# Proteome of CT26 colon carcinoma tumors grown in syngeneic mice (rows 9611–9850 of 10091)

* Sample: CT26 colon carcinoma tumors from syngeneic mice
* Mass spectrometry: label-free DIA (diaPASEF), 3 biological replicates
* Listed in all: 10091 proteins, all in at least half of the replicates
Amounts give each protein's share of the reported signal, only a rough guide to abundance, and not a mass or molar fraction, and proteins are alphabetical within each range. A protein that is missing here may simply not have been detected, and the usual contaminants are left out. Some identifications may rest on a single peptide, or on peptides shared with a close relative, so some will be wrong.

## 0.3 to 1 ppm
* Abtb2 Ankyrin repeat and BTB/POZ domain-containing protein 2 [Q7TQI7]
* Adam3 A disintegrin and metallopeptidase domain 3 [F8VQ03]
* Adamts12 A disintegrin and metalloproteinase with thrombospondin motifs 12 [Q811B3]
* Adamtsl1 ADAMTS-like protein 1 [Q8BLI0]
* Adcy4 Adenylate cyclase type 4 [Q91WF3]
* Adgrl3 Adhesion G protein-coupled receptor L3 [Q80TS3]
* Adh1 Alcohol dehydrogenase 1 [P00329]
* Afp Alpha-fetoprotein [P02772]
* Aldh3b3 Aldehyde dehydrogenase family 3 member B3 [J3QMK6]
* Alkbh2 DNA oxidative demethylase ALKBH2 [Q6P6J4]
* Anks3 Ankyrin repeat and SAM domain-containing protein 3 [Q9CZK6]
* Apobec2 C->U-editing enzyme APOBEC-2 [Q9WV35]
* Aqp5 Aquaporin-5 [Q9WTY4]
* Arhgap11a Rho GTPase-activating protein 11A [Q80Y19]
* Arhgap28 Rho GTPase-activating protein 28 [Q8BN58]
* Arl5c ADP-ribosylation factor-like protein 5C [Q6P068]
* Asb13 Ankyrin repeat and SOCS box protein 13 [Q8VBX0]
* Asb7 Ankyrin repeat and SOCS box protein 7 [Q91ZU0]
* Ash1l Histone-lysine N-methyltransferase ASH1L [Q99MY8]
* Asxl1 Polycomb group protein ASXL1 [P59598]
* Bbs1 BBSome complex member BBS1 [Q3V3N7]
* Bbs4 BBSome complex member BBS4 [Q8C1Z7]
* Bcl3 B-cell lymphoma 3 protein homolog [Q9Z2F6]
* Bcorl1 BCL-6 corepressor-like protein 1 [A2AQH4]
* Bdh1 D-beta-hydroxybutyrate dehydrogenase, mitochondrial [Q80XN0]
* Cacnb3 Voltage-dependent L-type calcium channel subunit beta-3 [P54285]
* Camsap3 Calmodulin-regulated spectrin-associated protein 3 [Q80VC9]
* Ccdc136 Coiled-coil domain-containing protein 136 [Q3TVA9]
* Ccdc82 Coiled-coil domain-containing protein 82 [Q6PG04]
* Ccl7 C-C motif chemokine 7 [Q03366]
* Ccne2 G1/S-specific cyclin-E2 [Q9Z238]
* Ccnf Cyclin-F [P51944]
* Ccnt2 Cyclin-T2 [Q7TQK0]
* Ccp110 Centriolar coiled-coil protein of 110 kDa [Q7TSH4]
* Cdh23 Cadherin-23 [Q99PF4]
* Cdkl5 Cyclin-dependent kinase-like 5 [Q3UTQ8]
* Cep72 Centrosomal protein of 72 kDa [Q9D3R3]
* Cep95 Centrosomal protein of 95 kDa [Q8BVV7]
* Chfr E3 ubiquitin-protein ligase CHFR [Q810L3]
* Chl1 Neural cell adhesion molecule L1-like protein [P70232]
* Chst15 Carbohydrate sulfotransferase 15 [Q91XQ5]
* Cilp Cartilage intermediate layer protein 1 [Q66K08]
* Cmah Cytidine monophosphate-N-acetylneuraminic acid hydroxylase [Q61419]
* Cnksr3 Connector enhancer of kinase suppressor of ras 3 [Q8BMA3]
* Cntln Centlein [A2AM05]
* Cntrob Centrobin [Q8CB62]
* Coa5 Cytochrome c oxidase assembly factor 5 [Q99M07]
* Corin Atrial natriuretic peptide-converting enzyme [Q9Z319]
* Ctnnd2 Catenin delta-2 [O35927]
* Cul9 Cullin-9 [Q80TT8]
* Deaf1 Deformed epidermal autoregulatory factor 1 homolog [Q9Z1T5]
* Dgkd Diacylglycerol kinase delta [E9PUQ8]
* Dpy19l3 Protein C-mannosyl-transferase DPY19L3 [Q71B07]
* Dusp14 Dual specificity protein phosphatase 14 [Q9JLY7]
* Dynll2 Dynein light chain 2, cytoplasmic [Q9D0M5]
* Dzip1l Cilium assembly protein DZIP1L [Q499E4]
* Ecscr Endothelial cell-specific chemotaxis regulator [Q3TZW0]
* Ednrb Endothelin receptor type B [P48302]
* Eif1b Eukaryotic translation initiation factor 1b [Q9CXU9]
* Eif4ebp2 Eukaryotic translation initiation factor 4E-binding protein 2 [P70445]
* Epha4 Ephrin type-A receptor 4 [Q03137]
* Epha5 Ephrin type-A receptor 5 [Q60629]
* Esr1 Estrogen receptor [P19785]
* Faap20 Fanconi anemia core complex-associated protein 20 [Q3UN58]
* Fam117b Protein FAM117B [Q3U3E2]
* Fam171a2 Protein FAM171A2 [A2A699]
* Fam89a Protein FAM89A [Q14BJ1]
* Fancm Fanconi anemia group M protein homolog [Q8BGE5]
* Fbxl19 F-box/LRR-repeat protein 19 [Q6PB97]
* Fgd4 FYVE, RhoGEF and PH domain-containing protein 4 [Q91ZT5]
* Fnip2 Folliculin-interacting protein 2 [Q80TD3]
* Foxo3 Forkhead box protein O3 [Q9WVH4]
* Frem1 FRAS1-related extracellular matrix protein 1 [Q684R7]
* Fzd6 Frizzled-6 [Q61089]
* Gata2 Endothelial transcription factor GATA-2 [O09100]
* Gata6 Transcription factor GATA-6 [Q61169]
* Gimap8 GTPase IMAP family member 8 [Q75N62]
* Gmpr GMP reductase 1 [Q9DCZ1]
* Gramd2b GRAM domain-containing protein 2B [Q6PEM6]
* Grb10 Growth factor receptor-bound protein 10 [Q60760]
* Gstt3 Glutathione S-transferase theta-3 [Q99L20]
* Gtdc1 tRNA-queuosine alpha-mannosyltransferase [Q8BW56]
* Gucy1a1 Guanylate cyclase soluble subunit alpha-1 [Q9ERL9]
* Hbp1 HMG box-containing protein 1 [Q8R316]
* Higd2a HIG1 domain family member 2A [Q9CQJ1]
* Hipk1 Homeodomain-interacting protein kinase 1 [O88904]
* Homer1 Homer protein homolog 1 [Q9Z2Y3]
* Hspb7 Heat shock protein beta-7 [P35385]
* Htra1 Serine protease HTRA1 [Q9R118]
* Hus1b Checkpoint protein HUS1B [Q8K572]
* Idnk Probable gluconokinase [Q8R0J8]
* Iffo2 Intermediate filament family orphan 2 [Q8R2V2]
* Ighv1-84 Immunoglobulin heavy variable 1-84 [P06327]
* Il18bp Interleukin-18-binding protein [Q9Z0M9]
* Intu Protein inturned [Q059U7]
* Ipmk Inositol polyphosphate multikinase [Q7TT16]
* Ipp Actin-binding protein IPP [P28575]
* Jam2 Junctional adhesion molecule B [Q9JI59]
* Jam3 Junctional adhesion molecule C [Q9D8B7]
* Jph2 Junctophilin-2 [Q9ET78]
* Katnip Katanin-interacting protein [Q8C753]
* Kcnj10 ATP-sensitive inward rectifier potassium channel 10 [Q9JM63]
* Kctd21 BTB/POZ domain-containing protein KCTD21 [Q3URF8]
* Kdm6b Lysine-specific demethylase 6B [Q5NCY0]
* Kdr Vascular endothelial growth factor receptor 2 [P35918]
* Kiaa0232 Uncharacterized protein KIAA0232 [Q80U59]
* Kiaa1671 Uncharacterized protein KIAA1671 [Q8BRV5]
* Kif1a Kinesin-like protein KIF1A [P33173]
* Klhl36 Kelch-like protein 36 [Q8R124]
* Klhl6 Kelch-like protein 6 [Q6V595]
* Klrg1 Killer cell lectin-like receptor subfamily G member 1 [O88713]
* Kmt5c Histone-lysine N-methyltransferase KMT5C [Q6Q783]
* L3hypdh Trans-L-3-hydroxyproline dehydratase [Q9CXA2]
* Lbh Protein LBH [Q9CX60]
* Lims2 LIM and senescent cell antigen-like-containing domain protein 2 [Q91XD2]
* Lrp12 Low-density lipoprotein receptor-related protein 12 [Q8BUJ9]
* Mark4 MAP/microtubule affinity-regulating kinase 4 [Q8CIP4]
* Mcf2l Guanine nucleotide exchange factor DBS [Q64096]
* Mdm1 Nuclear protein MDM1 [Q9D067]
* Megf6 Multiple epidermal growth factor-like domains protein 6 [Q80V70]
* Meis3 Homeobox protein Meis3 [P97368]
* Mgat4c Alpha-1,3-mannosyl-glycoprotein 4-beta-N-acetylglucosaminyltransferase C [Q9D306]
* Mical3 [F-actin]-monooxygenase MICAL3 [Q8CJ19]
* Mlx Max-like protein X [O08609]
* Mmgt2 Membrane magnesium transporter 2 [Q8R3L0]
* Mmrn1 Multimerin-1 [B2RPV6]
* Morc4 MORC family CW-type zinc finger protein 4 [Q8BMD7]
* Mpdz Multiple PDZ domain protein [Q8VBX6]
* Mpg DNA-3-methyladenine glycosylase [Q04841]
* Mrpl34 Large ribosomal subunit protein bL34m [Q99N91]
* Msl3 MSL complex subunit 3 [Q9WVG9]
* Mtss2 Protein MTSS 2 [Q6P9S0]
* Napepld N-acyl-phosphatidylethanolamine-hydrolyzing phospholipase D [Q8BH82]
* Nek8 Serine/threonine-protein kinase Nek8 [Q91ZR4]
* Nlrc5 Protein NLRC5 [C3VPR6]
* Nlrp6 NACHT, LRR and PYD domains-containing protein 6 [Q91WS2]
* Notch4 Neurogenic locus notch homolog protein 4 [P31695]
* Nrif2 Neurotrophin receptor-interacting factor 2 [Q921B4]
* Nrros Transforming growth factor beta activator LRRC33 [Q8BMT4]
* Nucks1 Nuclear ubiquitous casein and cyclin-dependent kinase substrate 1 [Q80XU3]
* Nudt22 Uridine diphosphate glucose pyrophosphatase NUDT22 [Q9DD16]
* Odc1 Ornithine decarboxylase [P00860]
* Oip5 Protein Mis18-beta [A2AQ14]
* P01750 Ig heavy chain V region 102
* P04940 Ig kappa chain V-VI region NQ2-17.4.1
* Papln Papilin [Q9EPX2]
* Peli1 E3 ubiquitin-protein ligase pellino homolog 1 [Q8C669]
* Phf13 PHD finger protein 13 [Q8K2W6]
* Phyhipl Phytanoyl-CoA hydroxylase-interacting protein-like [Q8BGT8]
* Pi16 Peptidase inhibitor 16 [Q9ET66]
* Pja1 E3 ubiquitin-protein ligase Praja-1 [O55176]
* Ppp1r15b Protein phosphatase 1 regulatory subunit 15B [Q8BFW3]
* Pram1 PML-RARA-regulated adapter molecule 1 [Q6BCL1]
* Prdm15 PR domain zinc finger protein 15 [E9Q8T2]
* Prkd3 Serine/threonine-protein kinase D3 [Q8K1Y2]
* Prss57 Serine protease 57 [Q14B24]
* Ptgir Prostacyclin receptor [P43252]
* Ptp4a3 Protein tyrosine phosphatase type IVA 3 [Q9D658]
* Ptprn Receptor-type tyrosine-protein phosphatase-like N [Q60673]
* Pyurf Protein preY, mitochondrial [Q9D1C3]
* Q9CQ90 Uncharacterized protein C9orf85 homolog
* Rab38 Ras-related protein Rab-38 [Q8QZZ8]
* Rad51ap1 RAD51-associated protein 1 [Q8C551]
* Rad54b DNA repair and recombination protein RAD54B [Q6PFE3]
* Ralgps2 Ras-specific guanine nucleotide-releasing factor RalGPS2 [Q9ERD6]
* Rangrf Ran guanine nucleotide release factor [Q9JIB0]
* Rassf4 Ras association domain-containing protein 4 [Q8CB96]
* Reps2 RalBP1-associated Eps domain-containing protein 2 [Q80XA6]
* Rexo1 RNA exonuclease 1 homolog [Q7TT28]
* Rfxap Regulatory factor X-associated protein [Q8VCG9]
* Rgl3 Ral guanine nucleotide dissociation stimulator-like 3 [Q3UYI5]
* Ric8b Chaperone Ric-8B [Q80XE1]
* Rnf10 E3 ubiquitin-protein ligase RNF10 [Q3UIW5]
* Rnf19a E3 ubiquitin-protein ligase RNF19A [P50636]
* Rps6ka6 Ribosomal protein S6 kinase alpha-6 [Q7TPS0]
* Rtn1 Reticulon-1 [Q8K0T0]
* Rundc1 RUN domain-containing protein 1 [Q0VDN7]
* S100a3 Protein S100-A3 [P62818]
* Sele E-selectin [Q00690]
* Sema6d Semaphorin-6D [Q76KF0]
* Senp2 Sentrin-specific protease 2 [Q91ZX6]
* Sh2d5 SH2 domain-containing protein 5 [Q8JZW5]
* Shisa5 Protein shisa-5 [Q9D7I0]
* Shq1 Protein SHQ1 homolog [Q7TMX5]
* Slamf7 SLAM family member 7 [Q8BHK6]
* Slc26a6 Solute carrier family 26 member 6 [Q8CIW6]
* Slc27a3 Long-chain fatty acid transport protein 3 [O88561]
* Slc27a6 Long-chain fatty acid transport protein 6 [E9Q9W4]
* Slc4a4 Electrogenic sodium bicarbonate cotransporter 1 [O88343]
* Slco4c1 Solute carrier organic anion transporter family member 4C1 [Q8BGD4]
* Slf1 SMC5-SMC6 complex localization factor protein 1 [Q8R3P9]
* Snai1 Zinc finger protein SNAI1 [Q02085]
* Snrnp35 U11/U12 small nuclear ribonucleoprotein 35 kDa protein [Q9D384]
* Socs6 Suppressor of cytokine signaling 6 [Q9JLY0]
* Srd5a1 3-oxo-5-alpha-steroid 4-dehydrogenase 1 [Q68FF9]
* Stbd1 Starch-binding domain-containing protein 1 [Q8C7E7]
* Stfa2 Stefin-2 [P35174]
* Taf1c TATA box-binding protein-associated factor RNA polymerase I subunit C [Q6PDZ2]
* Tasor2 Protein TASOR 2 [Q5DTT3]
* Tbc1d8 TBC1 domain family member 8 [Q9Z1A9]
* Tbc1d9 TBC1 domain family member 9 [Q3UYK3]
* Tctn3 Tectonic-3 [Q8R2Q6]
* Tec Tyrosine-protein kinase Tec [P24604]
* Tiam2 Rho guanine nucleotide exchange factor TIAM2 [Q6ZPF3]
* Ticam1 TIR domain-containing adapter molecule 1 [Q80UF7]
* Tm7sf2 Delta(14)-sterol reductase TM7SF2 [Q71KT5]
* Tmem51 Transmembrane protein 51 [Q99LG1]
* Tnn Tenascin-N [Q80Z71]
* Tnrc6c Trinucleotide repeat-containing gene 6C protein [Q3UHC0]
* Trim66 Tripartite motif-containing protein 66 [Q924W6]
* Tspyl1 Testis-specific Y-encoded-like protein 1 [O88852]
* Ttc32 Tetratricopeptide repeat protein 32 [Q9DAC7]
* Ttn Titin [A2ASS6]
* Tyro3 Tyrosine-protein kinase receptor TYRO3 [P55144]
* Tyrobp TYRO protein tyrosine kinase-binding protein [O54885]
* Unc5c Netrin receptor UNC5C [O08747]
* Uqcc6 Ubiquinol-cytochrome c reductase complex assembly factor 6 [Q8BTC1]
* Usp37 Ubiquitin carboxyl-terminal hydrolase 37 [Q8C0R0]
* Vash1 Tubulinyl-Tyr carboxypeptidase 1 [Q8C1W1]
* Vgll4 Transcription cofactor vestigial-like protein 4 [Q80V24]
* Wdr53 WD repeat-containing protein 53 [Q9DB94]
* Xrcc2 DNA repair protein XRCC2 [Q9CX47]
* Xylt1 Xylosyltransferase 1 [Q811B1]
* Zbtb9 Zinc finger and BTB domain-containing protein 9 [Q8CDC7]
* Zc3h12a Endoribonuclease ZC3H12A [Q5D1E7]
* Zc3h3 Zinc finger CCCH domain-containing protein 3 [Q8CHP0]
* Zfand5 AN1-type zinc finger protein 5 [O88878]
* Zfp3 Zinc finger protein 3 [Q8BLB0]
* Zfp36 mRNA decay activator protein ZFP36 [P22893]
* Zfpm1 Zinc finger protein ZFPM1 [O35615]
* Zmiz2 Zinc finger MIZ domain-containing protein 2 [Q8CIE2]
* Znf185 Zinc finger protein 185 [Q62394]
* Znf32 Zinc finger protein 32 [Q80V23]
* Znf445 Zinc finger protein 445 [Q8R2V3]
* Znf568 Zinc finger protein 568 [E9PYI1]
* Znf628 Zinc finger protein 628 [Q8CJ78]
* Znf664 Zinc finger protein 664 [Q4VA44]
* Znf691 Zinc finger protein 691 [Q3TDE8]
* Znf703 Zinc finger protein 703 [P0CL69]
* Zswim1 Zinc finger SWIM domain-containing protein 1 [Q9CWV7]